Saccharomyces cerevisiae SIZ1 (E3 SUMO-protein ligase SIZ1)

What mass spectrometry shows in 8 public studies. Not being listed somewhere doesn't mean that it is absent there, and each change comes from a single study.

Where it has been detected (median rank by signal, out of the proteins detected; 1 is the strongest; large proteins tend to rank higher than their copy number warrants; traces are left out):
• cultured cells [no. 2900 of 4500 (3 studies, 1500 to 3200)]

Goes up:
• whole cells of Saccharomyces cerevisiae strain BY4741; oleate vs glucose as carbon source: 1.5-fold (n=4)

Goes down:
• chromatin fraction of alpha-factor G1-arrested Saccharomyces cerevisiae cells; Zeocin vs untreated, in wild-type cells: 4.3-fold (n=3)

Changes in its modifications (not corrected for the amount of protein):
• S624 phosphorylation (Q04195): Saccharomyces cerevisiae cells grown in synthetic dextrose complete medium; rapamycin for 1 h vs untreated, in npr1 deletion cells: 1.6-fold higher (n=3)
• S690 phosphorylation (Q04195): Saccharomyces cerevisiae wild-type cells grown in synthetic dextrose complete medium; nitrogen starvation vs exponential growth, wild type: 2-fold lower (n=6)
• S695 phosphorylation (Q04195): Saccharomyces cerevisiae wild-type cells grown in synthetic dextrose complete medium; nitrogen starvation vs exponential growth, wild type: 1.5-fold higher (n=6)
• S704 phosphorylation (Q04195): Saccharomyces cerevisiae cells grown in synthetic dextrose complete medium; rapamycin for 1 h vs untreated, in npr1 deletion cells: 3.5-fold higher (n=3)
• S704 phosphorylation (Q04195): Saccharomyces cerevisiae wild-type cells grown in synthetic dextrose complete medium; nitrogen starvation vs exponential growth, wild type: 1.6-fold higher (n=6)
• S794 phosphorylation (Q04195): Saccharomyces cerevisiae cells grown in SD medium; PKA inhibitor vs untreated, in exponential growth: 2.6-fold higher (n=3)
• S794 phosphorylation (Q04195): Saccharomyces cerevisiae cells grown in SD medium; 8 days of starvation vs exponential growth, both untreated: quantified only in exponential untreated (n=3)
• S794 phosphorylation (Q04195): Saccharomyces cerevisiae BY4741 cells; starvation vs exponential growth: 6.7-fold higher (n=2)
• S811 phosphorylation (Q04195): Saccharomyces cerevisiae cells grown in synthetic dextrose complete medium; rim15 deletion vs wild type, both treated with rapamycin for 1 h: 3.1-fold lower (n=3)
• S811 phosphorylation (Q04195): Saccharomyces cerevisiae cells grown in synthetic dextrose complete medium; rapamycin for 1 h vs untreated, in npr1 deletion cells: 2-fold higher (n=3)
• S811 phosphorylation (Q04195): Saccharomyces cerevisiae wild-type cells grown in synthetic dextrose complete medium; nitrogen starvation vs exponential growth, wild type: 5.8-fold lower (n=6)
• S811 phosphorylation (Q04195): Saccharomyces cerevisiae BY4741 cells; starvation vs exponential growth: 7.7-fold higher (n=2)
• T812 phosphorylation (Q04195): Saccharomyces cerevisiae cells grown in synthetic dextrose complete medium; rapamycin for 1 h vs untreated, in npr1 deletion cells: 1.5-fold higher (n=3)